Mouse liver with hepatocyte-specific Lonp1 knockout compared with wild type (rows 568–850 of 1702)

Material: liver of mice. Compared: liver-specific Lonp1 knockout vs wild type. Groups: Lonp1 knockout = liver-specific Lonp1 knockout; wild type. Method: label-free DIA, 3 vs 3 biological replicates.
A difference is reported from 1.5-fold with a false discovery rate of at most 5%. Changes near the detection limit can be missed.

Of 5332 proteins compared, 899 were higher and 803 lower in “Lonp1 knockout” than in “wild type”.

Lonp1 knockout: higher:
gene_name	name	fold_change
Ogdh	2-oxoglutarate dehydrogenase complex component E1	2.6x
Rps19bp1	Active regulator of SIRT1	2.5x
Ermp1	Endoplasmic reticulum metallopeptidase 1	2.5x
Fdx2	Ferredoxin-2, mitochondrial	2.5x
Rngtt	mRNA-capping enzyme	2.5x
Lss	Lanosterol synthase	2.5x
Gtpbp3	5-taurinomethyluridine-[tRNA] synthase subunit GTPB3, mitochondrial	2.5x
Chil3	Chitinase-like protein 3	2.5x
Sars1	Serine--tRNA ligase, cytoplasmic	2.5x
Ddx10	Probable ATP-dependent RNA helicase DDX10	2.5x
Bckdha	2-oxoisovalerate dehydrogenase subunit alpha, mitochondrial	2.5x
Septin6	Septin-6	2.5x
Cisd3	CDGSH iron-sulfur domain-containing protein 3, mitochondrial	2.5x
Chchd1	Small ribosomal subunit protein mS37	2.5x
Pgs1	CDP-diacylglycerol--glycerol-3-phosphate 3-phosphatidyltransferase, mitochondrial	2.5x
Wdr43	WD repeat-containing protein 43	2.5x
Spg7	Mitochondrial inner membrane m-AAA protease component paraplegin	2.5x
Tagln2	Transgelin-2	2.5x
Elac2	Zinc phosphodiesterase ELAC protein 2	2.5x
Dimt1	Dimethyladenosine transferase	2.5x
Atp6v1b2	V-type proton ATPase subunit B, brain isoform	2.5x
Ccdc90b	Coiled-coil domain-containing protein 90B, mitochondrial	2.5x
Slc25a25	Mitochondrial adenyl nucleotide antiporter SLC25A25	2.5x
Ptges2	Prostaglandin E synthase 2	2.5x
Sf3b4	Splicing factor 3B subunit 4	2.5x
Mrps22	Small ribosomal subunit protein mS22	2.5x
Mrpl40	Large ribosomal subunit protein mL40	2.5x
Ttc19	Tetratricopeptide repeat protein 19, mitochondrial	2.5x
Wdr75	WD repeat-containing protein 75	2.5x
Prune1	Exopolyphosphatase PRUNE1	2.5x
Pwp2	Periodic tryptophan protein 2 homolog	2.5x
Entpd6	Ectonucleoside triphosphate diphosphohydrolase 6	2.5x
Mrpl11	Large ribosomal subunit protein uL11m	2.5x
Rrs1	Ribosome biogenesis regulatory protein homolog	2.4x
Mrps24	Small ribosomal subunit protein uS3m	2.4x
Mdh2	Malate dehydrogenase, mitochondrial	2.4x
Ptcd2	Pentatricopeptide repeat-containing protein 2, mitochondrial	2.4x
Aldoa	Fructose-bisphosphate aldolase A	2.4x
Slc3a2	Amino acid transporter heavy chain SLC3A2	2.4x
Letmd1	LETM1 domain-containing protein 1	2.4x
Surf1	Surfeit locus protein 1	2.4x
App	Amyloid-beta precursor protein	2.4x
Mtfr1l	Mitochondrial fission regulator 1-like	2.4x
Utp20	Small subunit processome component 20 homolog	2.4x
Dmac2l	ATP synthase subunit s, mitochondrial	2.4x
Pus1	Pseudouridylate synthase 1 homolog	2.4x
Vdac2	Non-selective voltage-gated ion channel VDAC2	2.4x
Nol10	Nucleolar protein 10	2.4x
Cyp2c55	Cytochrome P450 2C55	2.4x
Acot1	Acyl-coenzyme A thioesterase 1	2.4x
Ndufaf6	NADH dehydrogenase (ubiquinone) complex I, assembly factor 6	2.4x
Sccpdh	Saccharopine dehydrogenase-like oxidoreductase	2.4x
Arl6	ADP-ribosylation factor-like protein 6	2.4x
Mtrf1	Peptide chain release factor 1, mitochondrial	2.4x
Igkc	Immunoglobulin kappa constant	2.4x
Mrpl48	Large ribosomal subunit protein mL48	2.4x
Isca2	Iron-sulfur cluster assembly 2 homolog, mitochondrial	2.4x
Noc2l	Nucleolar complex protein 2 homolog	2.4x
Mrps16	Small ribosomal subunit protein bS16m	2.4x
Trap1	Heat shock protein 75 kDa, mitochondrial	2.4x
Afg3l2	Mitochondrial inner membrane m-AAA protease component AFG3L2	2.4x
Nln	Neurolysin, mitochondrial	2.4x
Hemk2	Methyltransferase HEMK2	2.4x
Tmem242	Transmembrane protein 242	2.4x
Impdh1	Inosine-5'-monophosphate dehydrogenase 1	2.4x
Ddx51	ATP-dependent RNA helicase DDX51	2.4x
Osbpl3	Oxysterol-binding protein-related protein 3	2.4x
Coa7	Cytochrome c oxidase assembly factor 7	2.4x
Tmem160	Transmembrane protein 160	2.4x
Tbl3	Transducin beta-like protein 3	2.4x
Il1rn	Interleukin-1 receptor antagonist protein	2.4x
Baiap2l1	BAR/IMD domain-containing adapter protein 2-like 1	2.3x
Optn	Optineurin	2.3x
Dap3	Small ribosomal subunit protein mS29	2.3x
Ftsj3	pre-rRNA 2'-O-ribose RNA methyltransferase FTSJ3	2.3x
Trmt10c	tRNA methyltransferase 10 homolog C	2.3x
Gnl3l	Guanine nucleotide-binding protein-like 3-like protein	2.3x
Timm22	Mitochondrial import inner membrane translocase subunit Tim22	2.3x
Fcf1	rRNA-processing protein FCF1 homolog	2.3x
Pdcd11	Protein RRP5 homolog	2.3x
Nt5c3b	7-methylguanosine phosphate-specific 5'-nucleotidase	2.3x
Abcb1a	ATP-dependent translocase ABCB1	2.3x
Ptrh2	Peptidyl-tRNA hydrolase 2, mitochondrial	2.3x
Npc1	NPC intracellular cholesterol transporter 1	2.3x
Cs	Citrate synthase, mitochondrial	2.3x
Urb1	Nucleolar pre-ribosomal-associated protein 1	2.3x
Slc1a2	Excitatory amino acid transporter 2	2.3x
Mrpl55	Large ribosomal subunit protein mL55	2.3x
Bysl	Bystin	2.3x
Rbm28	RNA-binding protein 28	2.3x
Timm50	Mitochondrial import inner membrane translocase subunit TIM50	2.3x
Armc10	Armadillo repeat-containing protein 10	2.3x
Trnt1	CCA tRNA nucleotidyltransferase 1, mitochondrial	2.3x
Rdh13	Retinol dehydrogenase 13	2.3x
Mrto4	mRNA turnover protein 4 homolog	2.3x
Gpx3	Glutathione peroxidase 3	2.3x
Riok3	Serine/threonine-protein kinase RIO3	2.3x
Trmt6	tRNA (adenine(58)-N(1))-methyltransferase non-catalytic subunit TRM6	2.3x
Rcc2	Protein RCC2	2.3x
Lcn2	Neutrophil gelatinase-associated lipocalin	2.3x
Mre11	Double-strand break repair protein MRE11	2.3x
Rcc1l	RCC1-like G exchanging factor-like protein	2.3x
Gsdme	Gasdermin-E	2.3x
Dcakd	Dephospho-CoA kinase domain-containing protein	2.3x
Asrgl1	Isoaspartyl peptidase/L-asparaginase	2.3x
Qrsl1	Glutamyl-tRNA(Gln) amidotransferase subunit A, mitochondrial	2.3x
Atad3a	ATPase family AAA domain-containing protein 3A	2.3x
Atp6v1e1	V-type proton ATPase subunit E 1	2.3x
Abcb8	Mitochondrial potassium channel ATP-binding subunit	2.3x
Ranbp1	Ran-specific GTPase-activating protein	2.2x
Nt5c3a	Cytosolic 5'-nucleotidase 3A	2.2x
Pspc1	Paraspeckle component 1	2.2x
Bccip	BRCA2 and CDKN1A-interacting protein	2.2x
Vdac3	Non-selective voltage-gated ion channel VDAC3	2.2x
Mcur1	Mitochondrial calcium uniporter regulator 1	2.2x
Gnl3	Guanine nucleotide-binding protein-like 3	2.2x
Phospho1	Phosphoethanolamine/phosphocholine phosphatase	2.2x
Hsdl2	Hydroxysteroid dehydrogenase-like protein 2	2.2x
Ecsit	Evolutionarily conserved signaling intermediate in Toll pathway, mitochondrial	2.2x
Chd1l	Chromodomain-helicase-DNA-binding protein 1-like	2.2x
Rbm34	RNA-binding protein 34	2.2x
Coq3	Ubiquinone biosynthesis O-methyltransferase, mitochondrial	2.2x
Rbm19	Probable RNA-binding protein 19	2.2x
Mtif3	Translation initiation factor IF-3, mitochondrial	2.2x
Ldhb	L-lactate dehydrogenase B chain	2.2x
Ndrg1	Protein NDRG1	2.2x
Mrps11	Small ribosomal subunit protein uS11m	2.2x
Trmt1	tRNA (guanine(26)-N(2))-dimethyltransferase	2.2x
Tmem69	Transmembrane protein 69	2.2x
Utp18	U3 small nucleolar RNA-associated protein 18 homolog	2.2x
Apobr	Apolipoprotein B receptor	2.2x
Mrps30	Large ribosomal subunit protein mL65	2.2x
Utp4	U3 small nucleolar RNA-associated protein 4 homolog	2.2x
Serac1	Protein SERAC1	2.2x
Tstd3	Thiosulfate sulfurtransferase/rhodanese-like domain-containing protein 3	2.2x
R3hdm4	R3H domain-containing protein 4	2.2x
Tmem82	Transmembrane protein 82	2.2x
Utp3	Something about silencing protein 10	2.2x
Ddx49	Probable ATP-dependent RNA helicase DDX49	2.2x
Cyp2a5	Cytochrome P450 2A5	2.2x
Ctsz	Cathepsin Z	2.2x
Prmt1	Protein arginine N-methyltransferase 1	2.2x

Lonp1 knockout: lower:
gene	description	fold_change
Mocos	Molybdenum cofactor sulfurase	2.3x
Slc22a1	Solute carrier family 22 member 1	2.3x
Aldh8a1	2-aminomuconic semialdehyde dehydrogenase	2.3x
H6pd	GDH/6PGL endoplasmic bifunctional protein	2.3x
Aldh1l1	Cytosolic 10-formyltetrahydrofolate dehydrogenase	2.3x
Gstt1	Glutathione S-transferase theta-1	2.3x
Isoc1	Isochorismatase domain-containing protein 1	2.3x
Uqcrq	Cytochrome b-c1 complex subunit 8	2.3x
Pcyt2	Ethanolamine-phosphate cytidylyltransferase	2.3x
Cfi	Complement factor I	2.3x
Mast3	Microtubule-associated serine/threonine-protein kinase 3	2.3x
Slc29a1	Equilibrative nucleoside transporter 1	2.3x
Tppp	Tubulin polymerization-promoting protein	2.3x
Shpk	Sedoheptulokinase	2.3x
Mgst1	Microsomal glutathione S-transferase 1	2.3x
Asl	Argininosuccinate lyase	2.3x
Pzp	Pregnancy zone protein	2.3x
Btd	Biotinidase	2.3x
Vnn1	Pantetheinase	2.3x
Vnn3	Vascular non-inflammatory molecule 3	2.3x
Pecr	Peroxisomal trans-2-enoyl-CoA reductase	2.3x
Ndrg2	Protein NDRG2	2.3x
Tapt1	Transmembrane anterior posterior transformation protein 1	2.3x
Mlx	Max-like protein X	2.3x
Acss3	Acyl-CoA synthetase short-chain family member 3, mitochondrial	2.3x
Urah	5-hydroxyisourate hydrolase	2.3x
Ugt1a6	UDP-glucuronosyltransferase 1A6	2.2x
Arhgap42	Rho GTPase-activating protein 42	2.2x
Hydin	Hydrocephalus-inducing protein	2.2x
Fetub	Fetuin-B	2.2x
Ebp	3-beta-hydroxysteroid-Delta(8),Delta(7)-isomerase	2.2x
St6gal1	Beta-galactoside alpha-2,6-sialyltransferase 1	2.2x
Prpsap2	Phosphoribosyl pyrophosphate synthase-associated protein 2	2.2x
Hykk	Hydroxylysine kinase	2.2x
Rbl2	Retinoblastoma-like protein 2	2.2x
Aco1	Cytoplasmic aconitate hydratase	2.2x
Naa16	N-alpha-acetyltransferase 16, NatA auxiliary subunit	2.2x
C1galt1c1	C1GALT1-specific chaperone 1	2.2x
Dop1b	Protein DOP1B	2.2x
Cyp2d11	Cytochrome P450 2D11	2.2x
Fyco1	FYVE and coiled-coil domain-containing protein 1	2.2x
Amy1	Alpha-amylase 1	2.2x
Iyd	Iodotyrosine deiodinase 1	2.2x
Acss2	Acetyl-coenzyme A synthetase, cytoplasmic	2.2x
Dnajc25	DnaJ homolog subfamily C member 25	2.2x
Dtx3l	E3 ubiquitin-protein ligase DTX3L	2.2x
Cat	Catalase	2.2x
Oasl1	2'-5'-oligoadenylate synthase-like protein 1	2.2x
Palld	Palladin	2.2x
Hgd	Homogentisate 1,2-dioxygenase	2.2x
Prkd3	Serine/threonine-protein kinase D3	2.2x
Gch1	GTP cyclohydrolase 1	2.2x
Gc	Vitamin D-binding protein	2.2x
Ces2e	Pyrethroid hydrolase Ces2e	2.2x
Derl2	Derlin-2	2.2x
Cyp1a2	Cytochrome P450 1A2	2.2x
Pex7	Peroxisomal targeting signal 2 receptor	2.2x
Idnk	Probable gluconokinase	2.2x
Trex1	Three-prime repair exonuclease 1	2.2x
Fads2	Acyl-CoA 6-desaturase	2.2x
Atp5mj	ATP synthase F(0) complex subunit j, mitochondrial	2.1x
Decr2	Peroxisomal 2,4-dienoyl-CoA reductase [(3E)-enoyl-CoA-producing]	2.1x
Gpd1	Glycerol-3-phosphate dehydrogenase [NAD(+)], cytoplasmic	2.1x
Mt-Cyb	Cytochrome b	2.1x
Afmid	Kynurenine formamidase	2.1x
Myorg	Myogenesis-regulating glycosidase	2.1x
Vkorc1l1	Vitamin K epoxide reductase complex subunit 1-like protein 1	2.1x
Dock4	Dedicator of cytokinesis protein 4	2.1x
Trim12a	Tripartite motif-containing protein 12A	2.1x
Tmem260	Protein O-mannosyl-transferase TMEM260	2.1x
Trim7	E3 ubiquitin-protein ligase TRIM7	2.1x
Eif4a2	Eukaryotic initiation factor 4A-II	2.1x
C1rl	Complement C1r subcomponent-like protein	2.1x
Inpp1	Inositol polyphosphate 1-phosphatase	2.1x
Papss2	Bifunctional 3'-phosphoadenosine 5'-phosphosulfate synthase 2	2.1x
Shmt1	Serine hydroxymethyltransferase, cytosolic	2.1x
Mtco2	Cytochrome c oxidase subunit 2	2.1x
Rpl14	Large ribosomal subunit protein eL14	2.1x
Slc67a1	Solute carrier family 22 member 18	2.1x
Tecr	Very-long-chain enoyl-CoA reductase	2.1x
Aqp11	Aquaporin-11	2.1x
Calr	Calreticulin	2.1x
Uox	Uricase	2.1x
Sdf2l1	Stromal cell-derived factor 2-like protein 1	2.1x
F11	Coagulation factor XI	2.1x
Ctsh	Pro-cathepsin H	2.1x
Pctp	Phosphatidylcholine transfer protein	2.1x
Rrbp1	Ribosome-binding protein 1	2.1x
Me1	NADP-dependent malic enzyme	2.1x
Masp2	Mannan-binding lectin serine protease 2	2.1x
Mif4gd	MIF4G domain-containing protein	2.1x
Hao1	2-Hydroxyacid oxidase 1	2.1x
Qdpr	Dihydropteridine reductase	2.1x
Cyb5d2	Neuferricin	2.1x
Pde8a	High affinity cAMP-specific and IBMX-insensitive 3',5'-cyclic phosphodiesterase 8A	2.1x
Manf	Mesencephalic astrocyte-derived neurotrophic factor	2.1x
Nr3c1	Glucocorticoid receptor	2.1x
Gprin3	G protein-regulated inducer of neurite outgrowth 3	2x
Pdia3	Protein disulfide-isomerase A3	2x
Hnf4a	Hepatocyte nuclear factor 4-alpha	2x
Arpc1a	Actin-related protein 2/3 complex subunit 1A	2x
Map2k6	Dual specificity mitogen-activated protein kinase kinase 6	2x
Enpp2	Autotaxin	2x
Ociad2	OCIA domain-containing protein 2	2x
Adh1	Alcohol dehydrogenase 1	2x
Hpx	Hemopexin	2x
Galt	Galactose-1-phosphate uridylyltransferase	2x
Bhmt	Betaine--homocysteine S-methyltransferase 1	2x
Proc	Vitamin K-dependent protein C	2x
Ces2c	Acylcarnitine hydrolase	2x
Acsm1	Acyl-coenzyme A synthetase ACSM1, mitochondrial	2x
Phkb	Phosphorylase b kinase regulatory subunit beta	2x
Ppara	Peroxisome proliferator-activated receptor alpha	2x
Cgnl1	Cingulin-like protein 1	2x
Cmbl	Carboxymethylenebutenolidase homolog	2x
Tmem205	Transmembrane protein 205	2x
Ptdss1	Phosphatidylserine synthase 1	2x
Cyp2d26	Cytochrome P450 2D26	2x
Arhgap29	Rho GTPase-activating protein 29	2x
Gm4952	Glycine N-acyltransferase-like protein	2x
Hpd	4-hydroxyphenylpyruvate dioxygenase	2x
Ighm	Immunoglobulin heavy constant mu	2x
Rmdn2	Regulator of microtubule dynamics protein 2	2x
Ist1	IST1 homolog	2x
Med29	Mediator of RNA polymerase II transcription subunit 29	2x
Slc35a3	UDP-N-acetylglucosamine transporter	2x
Cyp3a25	Cytochrome P450 3A25	2x
Mogs	Mannosyl-oligosaccharide glucosidase	2x
Ndufa4	Cytochrome c oxidase subunit NDUFA4	2x
Nat2	Arylamine N-acetyltransferase 2	2x
Hook3	Protein Hook homolog 3	2x
Cd163	Scavenger receptor cysteine-rich type 1 protein M130	2x
Dhrs4	Dehydrogenase/reductase SDR family member 4	2x
Grhpr	Glyoxylate reductase/hydroxypyruvate reductase	2x
Colec12	Collectin-12	2x
Mtss1	Protein MTSS 1	2x
Phkg2	Phosphorylase b kinase gamma catalytic chain, liver/testis isoform	2x
Tjp3	Tight junction protein ZO-3	2x
Arg1	Arginase-1	2x
Pdk1	[Pyruvate dehydrogenase (acetyl-transferring)] kinase isozyme 1, mitochondrial	2x
Prps1	Ribose-phosphate pyrophosphokinase 1	2x